## HSPA5, 78 kDa glucose-regulated protein, Oryctolagus cuniculus

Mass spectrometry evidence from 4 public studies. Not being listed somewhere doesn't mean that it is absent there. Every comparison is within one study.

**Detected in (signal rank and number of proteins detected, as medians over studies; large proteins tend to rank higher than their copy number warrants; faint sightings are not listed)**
- heart left ventricle [no. 100 of 4300 (1 study)]
- seminal plasma [no. 88 of 460 (1 study)]
- liver [no. 190 of 1100 (1 study)]
- liver (Oryctolagus cuniculus with Rabbit haemorrhagic disease virus) [no. 230 of 1200 (1 study)]

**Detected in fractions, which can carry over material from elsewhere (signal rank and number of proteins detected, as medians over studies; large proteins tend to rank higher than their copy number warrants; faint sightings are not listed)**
- brain, extracellular vesicles [no. 350 of 1600 (1 study)]